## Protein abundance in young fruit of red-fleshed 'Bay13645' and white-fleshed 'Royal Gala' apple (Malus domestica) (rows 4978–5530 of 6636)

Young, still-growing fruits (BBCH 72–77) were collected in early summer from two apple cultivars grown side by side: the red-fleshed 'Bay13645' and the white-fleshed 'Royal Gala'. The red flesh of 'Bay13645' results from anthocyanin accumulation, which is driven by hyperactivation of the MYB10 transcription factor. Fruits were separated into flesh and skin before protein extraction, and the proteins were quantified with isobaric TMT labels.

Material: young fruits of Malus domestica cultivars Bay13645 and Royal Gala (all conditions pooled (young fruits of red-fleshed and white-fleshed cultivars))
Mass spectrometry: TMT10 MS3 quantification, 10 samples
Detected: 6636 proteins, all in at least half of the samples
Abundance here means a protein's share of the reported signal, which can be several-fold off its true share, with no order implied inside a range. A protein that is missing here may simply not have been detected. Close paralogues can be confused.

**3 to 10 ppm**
1-aminocyclopropane-1-carboxylate oxidase 1 (ACO1); Basic helix-loop-helix transcription factor (bHLH3b); 1,3-beta-glucan synthase (cals5); Carotenoid cleavage dioxygenase 4 (CCD4); Plasma membrane ATPase (DVH24_000058); glycerol kinase (DVH24_000068); glucan endo-1,3-beta-D-glucosidase (DVH24_000113); Ras-related protein RHN1-like (DVH24_000183); Phosphotransferase (DVH24_000284); RRM domain-containing protein (DVH24_000346); RRM domain-containing protein (DVH24_000378); Sm domain-containing protein (DVH24_000420); Fungal lipase-type domain-containing protein (DVH24_000543); Protein kinase domain-containing protein (DVH24_000549); Terpene cyclase/mutase family member (DVH24_000583); Protein kinase domain-containing protein (DVH24_000685); SPX domain-containing protein (DVH24_001283); Uncharacterized protein (DVH24_001339); NADH dehydrogenase (Ubiquinone) complex I, assembly factor 6 (DVH24_001378).
proline--tRNA ligase (DVH24_001385); Xyloglucan endotransglucosylase/hydrolase (DVH24_001445); V-type proton ATPase subunit G (DVH24_001518); FAS1 domain-containing protein (DVH24_001527); L-ascorbate peroxidase (DVH24_001563); COP1-interacting protein 7 (DVH24_001872); ABC transporter domain-containing protein (DVH24_002069); K Homology domain-containing protein (DVH24_002090); Splicing factor 3A subunit 1 (DVH24_002133); Afadin/alpha-actinin-binding protein (DVH24_002200); Mitochondrial import inner membrane translocase subunit TIM50 (DVH24_002451); J domain-containing protein (DVH24_002470); V-type proton ATPase proteolipid subunit (DVH24_002549); RRM domain-containing protein (DVH24_002641); RNA helicase (DVH24_002658); ABC-type xenobiotic transporter (DVH24_002662); Uncharacterized protein (DVH24_002863); Hcy-binding domain-containing protein (DVH24_002864); Chalcone-flavonone isomerase family protein (DVH24_002942).
peptidylprolyl isomerase (DVH24_003296); Splicing factor subunit (DVH24_003366); mRNA cap guanine-N(7) methyltransferase (DVH24_003495); Cytochrome P450 (DVH24_003617); AAA+ ATPase domain-containing protein (DVH24_003748); Rho-GAP domain-containing protein (DVH24_003795); Protein CHROMATIN REMODELING 5 (DVH24_003830); Uncharacterized protein (DVH24_003897); Uncharacterized protein (DVH24_004034); Uncharacterized protein (DVH24_004045); RNase III domain-containing protein (DVH24_004106); Thioredoxin domain-containing protein (DVH24_004127); Uncharacterized protein (DVH24_004151); Inositol-1,4,5-trisphosphate 5-phosphatase (DVH24_004185); Uncharacterized protein (DVH24_004187); Kinesin-like protein (DVH24_004259); non-specific serine/threonine protein kinase (DVH24_004571); Ubiquitin-like domain-containing protein (DVH24_004631); O-methyltransferase domain-containing protein (DVH24_004745).
hydroxymethylglutaryl-CoA lyase (DVH24_004856); Uncharacterized protein (DVH24_004864); Ribosomal RNA-processing protein 43 (DVH24_005010); 1-acylglycerol-3-phosphate O-acyltransferase (DVH24_005055); UDP-N-acetylmuramoylalanine--D-glutamate ligase (DVH24_005080); 18 kDa seed maturation protein (DVH24_005119); Peroxidase (DVH24_005141); Protein kinase domain-containing protein (DVH24_005425); Alpha/beta hydrolase fold-3 domain-containing protein (DVH24_005542); DUF4005 domain-containing protein (DVH24_005564); Uncharacterized protein (DVH24_005642); Fatty acyl-CoA reductase (DVH24_005717); Fatty acyl-CoA reductase (DVH24_005718); SOUL heme-binding protein (DVH24_005726); Chromatin-remodeling ATPase INO80 (DVH24_005749); Magnesium transporter (DVH24_005790); Large ribosomal subunit protein bL9c (DVH24_005822); peptidylprolyl isomerase (DVH24_006168); FAD/NAD(P)-binding domain-containing protein (DVH24_006267).
Protein kinase domain-containing protein (DVH24_006307); C2H2-type domain-containing protein (DVH24_006399); GED domain-containing protein (DVH24_006476); Lon protease homolog, mitochondrial (DVH24_006489); DNA-directed RNA polymerase subunit (DVH24_006509); Pentacotripeptide-repeat region of PRORP domain-containing protein (DVH24_006548); NAD-dependent epimerase/dehydratase domain-containing protein (DVH24_006613); LysM domain-containing protein (DVH24_006884); AD domain-containing protein (DVH24_007058); Peptidase M20 dimerisation domain-containing protein (DVH24_007070); TOD1/MUCI70 glycosyltransferase-like domain-containing protein (DVH24_007164); 14-3-3 domain-containing protein (DVH24_007253); Cytochrome b5 heme-binding domain-containing protein (DVH24_007276); Metallo-beta-lactamase domain-containing protein (DVH24_007382); Aluminum-activated malate transporter (DVH24_007395); Ubiquitin receptor RAD23 (DVH24_007406); Metallo-beta-lactamase domain-containing protein (DVH24_007442); UBC core domain-containing protein (DVH24_007592); Vacuolar protein 14 C-terminal Fig4-binding domain-containing protein (DVH24_007604).
PGR5-like protein 1A, chloroplastic (DVH24_007937); TFIIE beta domain-containing protein (DVH24_007984); Uncharacterized protein (DVH24_008054); Late embryogenesis abundant protein LEA-2 subgroup domain-containing protein (DVH24_008148); DEK-C domain-containing protein (DVH24_008261); Peptidase S59 domain-containing protein (DVH24_008386); Succinate dehydrogenase assembly factor 2, mitochondrial (DVH24_008419); THIF-type NAD/FAD binding fold domain-containing protein (DVH24_008500); Nodulin-like domain-containing protein (DVH24_008509); Protein kinase domain-containing protein (DVH24_008556); Protein-L-isoaspartate O-methyltransferase (DVH24_008652); Rhodanese domain-containing protein (DVH24_008663); Sugar phosphate transporter domain-containing protein (DVH24_008721); UVR domain-containing protein (DVH24_008737); NHL domain protein (DVH24_008751); Major facilitator superfamily (MFS) profile domain-containing protein (DVH24_008812); RINT1-like protein MAG2 (DVH24_008848); Cleavage stimulation factor 50 kDa subunit (DVH24_008962); COBRA-like protein (DVH24_008963).
COBRA-like protein (DVH24_008964); ATP-dependent RNA helicase (DVH24_009007); HTH TFE/IIEalpha-type domain-containing protein (DVH24_009015); Endoplasmic reticulum transmembrane protein (DVH24_009165); Germin-like protein (DVH24_009202); Uncharacterized protein (DVH24_009222); Protein kinase domain-containing protein (DVH24_009254); Large ribosomal subunit protein uL6 alpha-beta domain-containing protein (DVH24_009318); Sm domain-containing protein (DVH24_009372); RRM domain-containing protein (DVH24_009398); Exostosin GT47 domain-containing protein (DVH24_009471); glutamate--tRNA ligase (DVH24_009479); Complex 1 LYR protein domain-containing protein (DVH24_009512); SUN domain-containing protein (DVH24_009530); SSD domain-containing protein (DVH24_009643); Uncharacterized protein (DVH24_009663); Glycosyltransferase (DVH24_009809); BHLH domain-containing protein (DVH24_010328); Enoyl reductase (ER) domain-containing protein (DVH24_010343).
Acyl-[acyl-carrier-protein] hydrolase (DVH24_010370); RIN4 pathogenic type III effector avirulence factor Avr cleavage site domain-containing protein (DVH24_010373); DNA/RNA-binding protein Alba-like domain-containing protein (DVH24_010418); Photosystem II reaction center Psb28 protein (DVH24_010506); Arabinose 5-phosphate isomerase (DVH24_010588); Major facilitator superfamily (MFS) profile domain-containing protein (DVH24_010606); MalT-like TPR region domain-containing protein (DVH24_010616); THAP4-like heme-binding beta-barrel domain-containing protein (DVH24_010957); GST C-terminal domain-containing protein (DVH24_011049); BZIP domain class transcription factor (DVH24_011224); Uncharacterized protein (DVH24_011244); Uncharacterized protein (DVH24_011266); starch synthase (DVH24_011325); GBF-interacting protein 1 N-terminal domain-containing protein (DVH24_011337); CTLH domain-containing protein (DVH24_011579); Gnk2-homologous domain-containing protein (DVH24_011668); diphosphoinositol-polyphosphate diphosphatase (DVH24_011771); Oligopeptide transporter 3 (DVH24_011824); Association with the SNF1 complex (ASC) domain-containing protein (DVH24_011825).
Non-specific lipid-transfer protein (DVH24_011882); Ubiquitin-like domain-containing protein (DVH24_011884); Protein DEFECTIVE IN MERISTEM SILENCING 3 (DVH24_011900); EF-hand domain-containing protein (DVH24_011903); Uncharacterized protein (DVH24_012084); peptidyl-tRNA hydrolase (DVH24_012261); Cyclic nucleotide-binding domain-containing protein (DVH24_012270); Signal peptide peptidase (DVH24_012328); Lactoylglutathione lyase (DVH24_012353); Uncharacterized protein (DVH24_012450); Alpha-amylase (DVH24_012452); Thioredoxin domain-containing protein (DVH24_012453); Uncharacterized protein (DVH24_012461); THO complex subunit 5B (DVH24_012463); AAA+ ATPase domain-containing protein (DVH24_012648); Mitochondrial glycoprotein (DVH24_012788); 5-nucleotidase domain-containing protein 4 (DVH24_012892); AB hydrolase-1 domain-containing protein (DVH24_012966); Thaumatin-like protein (DVH24_013008).
Enoyl reductase (ER) domain-containing protein (DVH24_013061); glucose-1-phosphate adenylyltransferase (DVH24_013265); Pyruvate kinase (DVH24_013396); tRNA uridine 5-carboxymethylaminomethyl modification enzyme C-terminal subdomain domain-containing protein (DVH24_013615); Uncharacterized protein (DVH24_013628); Calcium-dependent protein kinase (DVH24_013636); 3-hydroxyisobutyryl-CoA hydrolase (DVH24_013801); Ferredoxin (DVH24_013851); RRM domain-containing protein (DVH24_013901); Protein transport protein Sec61 subunit beta (DVH24_014029); MSP domain-containing protein (DVH24_014057); Coiled-coil domain-containing protein 115 (DVH24_014065); RRM domain-containing protein (DVH24_014166); Exocyst complex component Sec10 (DVH24_014201); Uncharacterized protein (DVH24_014290); C2 domain-containing protein (DVH24_014351); Fibronectin type III-like domain-containing protein (DVH24_014522); digalactosyldiacylglycerol synthase (DVH24_014553); Protein kinase domain-containing protein (DVH24_014730).
Calcium-dependent protein kinase 13 (DVH24_014757); J domain-containing protein (DVH24_014795); ethanolamine-phosphate cytidylyltransferase (DVH24_014983); t-SNARE coiled-coil homology domain-containing protein (DVH24_015130); Pectinesterase inhibitor domain-containing protein (DVH24_015148); PWWP domain-containing protein (DVH24_015178); CBS domain-containing protein (DVH24_015190); Glutathione synthetase (DVH24_015239); Transmembrane protein 208 (DVH24_015443); Uncharacterized protein (DVH24_015456); Methyltransferase (DVH24_015547); Tobamovirus multiplication protein 2A (DVH24_015552); Uncharacterized protein (DVH24_015681); Uncharacterized protein (DVH24_015682); WDR5-like beta-propeller domain-containing protein (DVH24_015695); PsbP C-terminal domain-containing protein (DVH24_015787); Glycosyltransferase family 92 protein (DVH24_016038); Cytochrome P450 (DVH24_016134); Uncharacterized protein (DVH24_016163).
G-patch domain-containing protein (DVH24_016238); Thioredoxin domain-containing protein (DVH24_016338); Cytochrome b-c1 complex subunit 6 (DVH24_016461); Alkaline/neutral invertase (DVH24_016546); Glycosyl hydrolase family 13 catalytic domain-containing protein (DVH24_016768); DUF4057 domain-containing protein (DVH24_016835); leucine--tRNA ligase (DVH24_016938); Prephenate dehydratase domain-containing protein (DVH24_016972); Pentacotripeptide-repeat region of PRORP domain-containing protein (DVH24_017005); Late embryogenesis abundant protein LEA-2 subgroup domain-containing protein (DVH24_017030); Major facilitator superfamily (MFS) profile domain-containing protein (DVH24_017120); Serine aminopeptidase S33 domain-containing protein (DVH24_017158); Rapid ALkalinization Factor (DVH24_017241); J domain-containing protein (DVH24_017269); D-aminoacyl-tRNA deacylase (DVH24_017293); Glycoside hydrolase family 3 N-terminal domain-containing protein (DVH24_017455); Geranyl diphosphate synthase (DVH24_017509); Uncharacterized protein (DVH24_017516); Inosine/uridine-preferring nucleoside hydrolase domain-containing protein (DVH24_017558).
HotDog ACOT-type domain-containing protein (DVH24_017580); Transmembrane 9 superfamily member (DVH24_017609); Purple acid phosphatase (DVH24_017723); BSD domain-containing protein (DVH24_017734); DUF3119 domain-containing protein (DVH24_017795); NAD(+) diphosphatase (DVH24_017818); Expansin-like EG45 domain-containing protein (DVH24_017841); Uncharacterized protein (DVH24_017893); Uncharacterized protein (DVH24_017902); NADPH:adrenodoxin oxidoreductase, mitochondrial (DVH24_017982); Uncharacterized protein (DVH24_018084); non-specific serine/threonine protein kinase (DVH24_018141); UDP-glycosyltransferase (DVH24_018144); Peptidase S9 prolyl oligopeptidase catalytic domain-containing protein (DVH24_018167); Strictosidine synthase conserved region domain-containing protein (DVH24_018404); Helicase ATP-binding domain-containing protein (DVH24_018746); Protein SWEETIE (DVH24_018997); Uncharacterized protein (DVH24_019239); Protein kinase domain-containing protein (DVH24_019285).
Endonuclease/exonuclease/phosphatase domain-containing protein (DVH24_019392); Dilute domain-containing protein (DVH24_019522); non-specific serine/threonine protein kinase (DVH24_019717); Uncharacterized protein (DVH24_019762); Exostosin GT47 domain-containing protein (DVH24_019833); O-fucosyltransferase family protein (DVH24_020037); Protein kinase domain-containing protein (DVH24_020047); GDSL esterase/lipase (DVH24_020092); Uncharacterized protein (DVH24_020165); protein-serine/threonine phosphatase (DVH24_020394); 3-hydroxyisobutyryl-CoA hydrolase (DVH24_020406); Late embryogenesis abundant protein LEA-2 subgroup domain-containing protein (DVH24_020445); Uncharacterized protein (DVH24_020533); Interferon-related developmental regulator N-terminal domain-containing protein (DVH24_020622); Polyadenylate-binding protein (DVH24_020691); MHD1 domain-containing protein (DVH24_020841); UBC core domain-containing protein (DVH24_020862); Beta-adaptin appendage C-terminal subdomain domain-containing protein (DVH24_020877); DUF642 domain-containing protein (DVH24_021060).
Phospholipase/carboxylesterase/thioesterase domain-containing protein (DVH24_021072); AAA+ ATPase domain-containing protein (DVH24_021086); TPX2 C-terminal domain-containing protein (DVH24_021101); Protein kinase domain-containing protein (DVH24_021285); SUMO-activating enzyme subunit (DVH24_021407); Leucine-rich repeat-containing N-terminal plant-type domain-containing protein (DVH24_021699); Basic secretory protease (DVH24_021724); UBC core domain-containing protein (DVH24_021787); Protein NAP1 (DVH24_022078); G-patch domain-containing protein (DVH24_022211); Glycolipid transfer protein domain-containing protein (DVH24_022216); ABC-type xenobiotic transporter (DVH24_022463); J domain-containing protein (DVH24_022492); Uncharacterized protein (DVH24_022531); RHOMBOID-like protein (DVH24_022586); Uncharacterized protein (DVH24_022597); TIR domain-containing protein (DVH24_022641); Subtilisin-like protease fibronectin type-III domain-containing protein (DVH24_022649); GOST seven transmembrane domain-containing protein (DVH24_022835).
uroporphyrinogen decarboxylase (DVH24_022875); TNase-like domain-containing protein (DVH24_022894); GDP-Man:Man(3)GlcNAc(2)-PP-Dol alpha-1,2-mannosyltransferase (DVH24_022933); Signal peptidase complex subunit 2 (DVH24_022991); Coronatine-insensitive protein 1 (DVH24_022993); LIM zinc-binding domain-containing protein (DVH24_023000); Serine/threonine-protein phosphatase (DVH24_023037); Actin-related protein 5 (DVH24_023082); Uncharacterized protein (DVH24_023199); Aminotransferase class IV (DVH24_023225); Nudix hydrolase domain-containing protein (DVH24_023275); Sucrose synthase (DVH24_023429); Golgin candidate 2 (DVH24_023509); Clathrin/coatomer adaptor adaptin-like N-terminal domain-containing protein (DVH24_023564); UDENN domain-containing protein (DVH24_023606); Peptidase S49 domain-containing protein (DVH24_023666); Uncharacterized protein (DVH24_023792); Alpha-D-phosphohexomutase alpha/beta/alpha domain-containing protein (DVH24_023949); CN hydrolase domain-containing protein (DVH24_024033).
PsbP C-terminal domain-containing protein (DVH24_024087); Uncharacterized protein (DVH24_024088); ADF-H domain-containing protein (DVH24_024093); glucan endo-1,3-beta-D-glucosidase (DVH24_024147); Methyltransferase (DVH24_024183); RPW8 domain-containing protein (DVH24_024448); Uncharacterized protein (DVH24_024472); 4a-hydroxytetrahydrobiopterin dehydratase (DVH24_024474); Small ribosomal subunit protein uS10 domain-containing protein (DVH24_024609); Glycosyl transferase CAP10 domain-containing protein (DVH24_024747); Ornithine cyclodeaminase (DVH24_024817); Rubredoxin-like domain-containing protein (DVH24_025039); Exostosin GT47 domain-containing protein (DVH24_025060); SAM domain-containing protein (DVH24_025167); MORF/ORRM1/DAG-like MORF domain-containing protein (DVH24_025462); Kinesin-like protein (DVH24_025495); BSD domain-containing protein (DVH24_025604); Protein SCAI (DVH24_025735); Subtilisin-like protease SBT4.14 (DVH24_026098).
SNARE-complex protein Syntaxin-18 N-terminal domain-containing protein (DVH24_026102); squalene monooxygenase (DVH24_026158); Formin-like protein (DVH24_026201); Metal transporter Nramp3 (DVH24_026235); Large ribosomal subunit protein bL25 beta domain-containing protein (DVH24_026328); Autophagy-related protein 101 (DVH24_026358); NAD(P)H dehydrogenase (quinone) (DVH24_026437); Cytidyltransferase-like domain-containing protein (DVH24_026502); Glycosyl transferase family 1 domain-containing protein (DVH24_026531); Potassium channel tetramerisation-type BTB domain-containing protein (DVH24_026590); SnoaL-like domain-containing protein (DVH24_026653); Arf-GAP domain-containing protein (DVH24_026800); Alpha-1,3/1,6-mannosyltransferase ALG2 (DVH24_026913); Uncharacterized protein (DVH24_027070); Dol-P-Man:Man(5)GlcNAc(2)-PP-Dol alpha-1,3-mannosyltransferase (DVH24_027234); RecA family profile 1 domain-containing protein (DVH24_027427); PRA1 family protein (DVH24_027519); NADH:ubiquinone oxidoreductase intermediate-associated protein 30 domain-containing protein (DVH24_027754); Nuclear pore complex protein Nup107 (DVH24_027772).
ATP synthase epsilon chain, mitochondrial (DVH24_027807); RRM domain-containing protein (DVH24_027850); coproporphyrinogen oxidase (DVH24_027914); RRM domain-containing protein (DVH24_028070); Protein kinase domain-containing protein (DVH24_028136); Ionotropic glutamate receptor C-terminal domain-containing protein (DVH24_028188); Uncharacterized protein (DVH24_028272); tryptophan synthase (DVH24_028395); Proline dehydrogenase (DVH24_028402); Tetraspanin (DVH24_028677); ADF-H domain-containing protein (DVH24_028793); Glycosyltransferase (DVH24_028937); Uncharacterized protein (DVH24_028946); Rab-GAP TBC domain-containing protein (DVH24_029130); Maintenance of Photosystem II under High light 2 C-terminal domain-containing protein (DVH24_029148); MAPK kinase substrate protein (DVH24_029190); Fe2OG dioxygenase domain-containing protein (DVH24_029428); Methyltransferase type 11 domain-containing protein (DVH24_029431); Protein kinase domain-containing protein (DVH24_029445).
Serine aminopeptidase S33 domain-containing protein (DVH24_029456); Myosin-17-like (DVH24_029485); SAC domain-containing protein (DVH24_029639); Peptidase A1 domain-containing protein (DVH24_029690); Fe2OG dioxygenase domain-containing protein (DVH24_029734); FG-GAP repeat-containing protein (DVH24_029788); Thioredoxin domain-containing protein (DVH24_029789); Ultraviolet-B receptor UVR8 (DVH24_029846); CNH domain-containing protein (DVH24_029867); Pentacotripeptide-repeat region of PRORP domain-containing protein (DVH24_029891); RPW8 domain-containing protein (DVH24_029986); Peptidase A1 domain-containing protein (DVH24_030292); AAA+ ATPase domain-containing protein (DVH24_030393); glycerophosphodiester phosphodiesterase (DVH24_030445); VHS domain-containing protein (DVH24_030499); NAC domain-containing protein (DVH24_030789); MalT-like TPR region domain-containing protein (DVH24_030823); Peptidase A1 domain-containing protein (DVH24_030826); Protein kinase domain-containing protein (DVH24_030874).
NECAP PHear domain-containing protein (DVH24_031090); RNA helicase (DVH24_031114); Uncharacterized protein (DVH24_031274); AUGMIN subunit 4 (DVH24_031461); DNA-directed RNA polymerase subunit beta (DVH24_031469); K Homology domain-containing protein (DVH24_031471); Serine aminopeptidase S33 domain-containing protein (DVH24_031562); Actin-related protein 2 (DVH24_031581); Uridine kinase (DVH24_031623); Ribulose-phosphate 3-epimerase (DVH24_031626); dTMP kinase (DVH24_031646); tRNA (adenine(58)-N(1))-methyltransferase (DVH24_031755); Peptide deformylase (DVH24_031759); NADP-dependent oxidoreductase domain-containing protein (DVH24_031775); Uncharacterized protein (DVH24_031831); FBD domain-containing protein (DVH24_031993); Chlororespiratory reduction 7 (DVH24_032025); Uncharacterized protein (DVH24_032126); Uncharacterized protein (DVH24_032249).
GDSL esterase/lipase (DVH24_032401); Rho GDP-dissociation inhibitor 1 (DVH24_032429); Amine oxidase domain-containing protein (DVH24_032626); Reticulon-like protein (DVH24_032631); Cation-transporting P-type ATPase N-terminal domain-containing protein (DVH24_032753); Protein kinase domain-containing protein (DVH24_032754); Membrane insertase YidC/Oxa/ALB C-terminal domain-containing protein (DVH24_032829); FCP1 homology domain-containing protein (DVH24_032928); AAA+ ATPase domain-containing protein (DVH24_032929); Bacterial surface antigen (D15) domain-containing protein (DVH24_032939); Uncharacterized protein (DVH24_032963); Thioesterase domain-containing protein (DVH24_033023); Nitrate transporter 1/peptide transporter family protein (DVH24_033026); START domain-containing protein (DVH24_033070); RRM domain-containing protein (DVH24_033124); phospholipase D (DVH24_033168); Uncharacterized protein (DVH24_033243); Sieve element occlusion N-terminal domain-containing protein (DVH24_033273); UDP-glycosyltransferases domain-containing protein (DVH24_033343).
Carboxymethylenebutenolidase homolog (DVH24_033350); S-adenosyl-L-homocysteine hydrolase NAD binding domain-containing protein (DVH24_033355); Charged multivesicular body protein 5 (DVH24_033358); Pentacotripeptide-repeat region of PRORP domain-containing protein (DVH24_033535); Geraniol 8-hydroxylase (DVH24_033814); Acyl-coenzyme A oxidase (DVH24_033952); TFIIS N-terminal domain-containing protein (DVH24_033966); C2 domain-containing protein (DVH24_033975); Fungal lipase-type domain-containing protein (DVH24_034034); Ribonucleoside-diphosphate reductase (DVH24_034089); Cytochrome P450 (DVH24_034210); Serine/threonine-protein kinase TOR (DVH24_034438); Coiled-coil domain-containing protein (DVH24_034609); EF-hand domain-containing protein (DVH24_034673); Alpha-1,3-mannosyl-glycoprotein 2-beta-N-acetylglucosaminyltransferase (DVH24_034692); Uncharacterized protein (DVH24_034705); Peptidyl-prolyl cis-trans isomerase (DVH24_034881); Phthiocerol/phthiodiolone dimycocerosyl transferase C-terminal domain-containing protein (DVH24_034909); Far1-related sequence 3 (DVH24_035022).
SHSP domain-containing protein (DVH24_035085); phosphomevalonate kinase (DVH24_035216); non-specific serine/threonine protein kinase (DVH24_035275); Uncharacterized protein (DVH24_035318); Protein AAR2 homolog (DVH24_035319); THIF-type NAD/FAD binding fold domain-containing protein (DVH24_035368); SH3 domain-containing protein (DVH24_035598); Plastidal glycolate/glycerate translocator 1, chloroplastic (DVH24_035616); Cystic fibrosis transmembrane conductance regulator (DVH24_035627); FeS cluster biogenesis domain-containing protein (DVH24_035754); Chlorophyll a-b binding protein, chloroplastic (DVH24_036126); Protein LURP-one-related 15 (DVH24_036295); PRC-barrel domain-containing protein (DVH24_036358); Pyrrolidone-carboxylate peptidase (DVH24_036464); UspA domain-containing protein (DVH24_036515); PPM-type phosphatase domain-containing protein (DVH24_036537); Zeta-carotene desaturase, chloroplastic/chromoplastic (DVH24_036749); Serine/threonine-protein phosphatase (DVH24_036814); Calcineurin-like phosphoesterase domain-containing protein (DVH24_036937).
Acyl-[acyl-carrier-protein] desaturase (DVH24_036942); GYF domain-containing protein (DVH24_036944); Uncharacterized protein (DVH24_037075); Peroxidase (DVH24_037188); Photosystem I assembly factor PSA3, chloroplastic (DVH24_037218); Protein farnesyltransferase subunit beta (DVH24_037220); monodehydroascorbate reductase (NADH) (DVH24_037238); Pescadillo homolog (DVH24_037289); ATP synthase mitochondrial F1 complex assembly factor 2 (DVH24_037351); Hyccin (DVH24_037561); PORR domain-containing protein (DVH24_037604); 1-phosphatidylinositol-3-phosphate 5-kinase (DVH24_037615); IST1-like protein (DVH24_037631); Hypoxanthine phosphoribosyltransferase (DVH24_037685); Thioredoxin domain-containing protein (DVH24_037721); Uncharacterized protein (DVH24_037730); Cellulose synthase (DVH24_037737); Protein kinase domain-containing protein (DVH24_037758); DUF668 domain-containing protein (DVH24_037840).
Hyccin (DVH24_037869); inorganic diphosphatase (DVH24_037967); UDP-rhamnose:rhamnosyltransferase 1 (DVH24_038128); DNA-directed RNA polymerases I and III subunit RPAC1 (DVH24_038209); GBF-interacting protein 1 N-terminal domain-containing protein (DVH24_038217); Proteasome activator subunit 4 (DVH24_038270); Expansin (DVH24_038635); enoyl-[acyl-carrier-protein] reductase (DVH24_038763); Lysosomal Pro-X carboxypeptidase (DVH24_038962); Protein ecdysoneless homolog (DVH24_039072); Histone deacetylase domain-containing protein (DVH24_039152); Uncharacterized protein (DVH24_039178); CG-1 domain-containing protein (DVH24_039285); Uncharacterized protein (DVH24_039362); Plastid lipid-associated protein/fibrillin conserved domain-containing protein (DVH24_039489); Uncharacterized protein (DVH24_039575); Glutaredoxin domain-containing protein (DVH24_039631); Oleosin (DVH24_039648); Uncharacterized protein (DVH24_039675).
non-specific serine/threonine protein kinase (DVH24_039681); Protein SIEVE ELEMENT OCCLUSION B-like (DVH24_039714); Conserved oligomeric Golgi complex subunit 2 (DVH24_039782); Ubiquitin-like modifier-activating enzyme 5 (DVH24_039798); DEK-C domain-containing protein (DVH24_039830); Coiled-coil domain-containing protein SCD2 (DVH24_039857); Rab-GAP TBC domain-containing protein (DVH24_039990); UDP-glucose 4-epimerase (DVH24_040064); Uncharacterized protein (DVH24_040438); Uncharacterized protein (DVH24_040450); 3-ketoacyl-CoA synthase (DVH24_040459); GCF C-terminal domain-containing protein (DVH24_040493); Leucine-rich repeat-containing N-terminal plant-type domain-containing protein (DVH24_040510); Pentacotripeptide-repeat region of PRORP domain-containing protein (DVH24_040619); BHLH domain-containing protein (DVH24_040723); Protein kinase domain-containing protein (DVH24_040871); Sieve element occlusion N-terminal domain-containing protein (DVH24_040938); Sieve element occlusion N-terminal domain-containing protein (DVH24_040942); Uncharacterized protein (DVH24_040960).
Arf-GAP domain-containing protein (DVH24_041118); CRAL-TRIO domain-containing protein (DVH24_041131); MATH domain-containing protein (DVH24_041220); Uncharacterized protein (DVH24_041387); PPM-type phosphatase domain-containing protein (DVH24_041401); RING-type domain-containing protein (DVH24_041427); LEC14B homolog (DVH24_041454); Peroxisomal adenine nucleotide carrier 1 (DVH24_041526); SART-1 family protein (DVH24_041572); SelT-like protein (DVH24_041637); Small ribosomal subunit protein mS29 (DVH24_041711); Ycf54-like protein (DVH24_041798); Transmembrane protein 245 (DVH24_041879); Sucrase/ferredoxin-like family protein (DVH24_041910); POTRA domain-containing protein (DVH24_041937); Beta-glucosidase (DVH24_041964); lipoyl(octanoyl) transferase (DVH24_042010); Alpha/beta hydrolase fold-3 domain-containing protein (DVH24_042175); Major facilitator superfamily (MFS) profile domain-containing protein (DVH24_042323).
Bifunctional dihydrofolate reductase-thymidylate synthase (DVH24_042401); 14-3-3 domain-containing protein (DVH24_042537); Uncharacterized protein (DVH24_042614); N-acyl-aliphatic-L-amino acid amidohydrolase (DVH24_042738); AAA+ ATPase domain-containing protein (DVH24_042815); Putative disease resistance gene analog NBS-LRR (FRGA-A45); Sorbitol-6-phosphate dehydrogenase 1 (G3FZ80); GATA domain class transcription factor (GATA10); Katanin p60 ATPase-containing subunit A1 (KATNA1); Lipoxygenase (LOX6b); Lipoxygenase (LOX7a); Flowering locus T (MdFT1); Like heterochromatin protein 1 (MdLHP1a); Allergen Mal d 1.04 (Mla); NADH-quinone oxidoreductase subunit D (ndhH); UDP glucose-flavonoid 3-O-glucosyltransferase (pUFGluT2); Small ribosomal subunit protein uS11c (rps11); Small ribosomal subunit protein uS13m (rps13); S5-RNase (S).
Tryptamine5-hydroxylase 1 (T5H); Glycosyltransferase (UFGT1).